# PF3D7_1203700, Nucleosome assembly protein in Plasmodium falciparum

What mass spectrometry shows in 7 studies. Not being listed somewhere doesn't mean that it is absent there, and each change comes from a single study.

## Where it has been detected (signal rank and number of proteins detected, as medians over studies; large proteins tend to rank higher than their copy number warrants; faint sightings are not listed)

- cultured cells (Plasmodium falciparum with Homo sapiens): no. 49 of 2500 (1 study)
- stage V gametocytes: no. 47 of 2300 (1 study)
- cultured cells: no. 78 of 3500 (3 studies, 33 to 150)
- asexual blood stage (Plasmodium falciparum with Homo sapiens): no. 140 of 5900 (1 study)
- gametocytes: no. 170 of 4300 (1 study)

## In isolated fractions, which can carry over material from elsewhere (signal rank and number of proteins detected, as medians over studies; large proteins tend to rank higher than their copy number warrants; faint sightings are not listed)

- gametocytes, 45-60% sucrose fraction: no. 17 of 1700 (1 study)
- gametocytes, 35-45% sucrose fraction: no. 33 of 1700 (1 study)
- gametocytes, 25-35% sucrose fraction: no. 52 of 1600 (1 study)